**Sus scrofa XP_005670994.1 (catechol O-methyltransferase isoform X1)**

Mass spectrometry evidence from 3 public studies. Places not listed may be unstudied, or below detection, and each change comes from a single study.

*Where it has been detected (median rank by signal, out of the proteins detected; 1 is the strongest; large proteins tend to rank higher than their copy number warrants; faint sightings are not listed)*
  skeletal muscle; #300 of 1800 (2 studies, 270 to 330)
  skeletal muscle (thigh); #370 of 1700 (1 study)
  skeletal muscle (upper arm); #380 of 1600 (1 study)
  biceps femoris muscle; #320 of 910 (1 study)
  triceps brachii muscle; #390 of 950 (1 study)
  muscle satellite cells; #750 of 2700 (1 study)
  heart; #630 of 1300 (2 studies, 350 to 910)

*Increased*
  differentiated vs proliferating, DMD [satellite cells isolated from skeletal muscle of 3-day-old pigs and expanded in culture]: 1.5× (n=4)
  DMD exon 52 deletion vs wild type, older than 6 months [skeletal muscle of domestic pigs]: 5.6× (n=2)